# Macaca fascicularis PLCB3 – 1-phosphatidylinositol 4,5-bisphosphate phosphodiesterase

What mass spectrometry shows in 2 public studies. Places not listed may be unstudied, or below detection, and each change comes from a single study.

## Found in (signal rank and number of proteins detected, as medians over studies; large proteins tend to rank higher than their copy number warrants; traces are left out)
spinal cord  rank 2100 of 5200 (1 study)
liver  rank 2200 of 4300 (1 study)
cerebral cortex  rank 3300 of 5300 (1 study)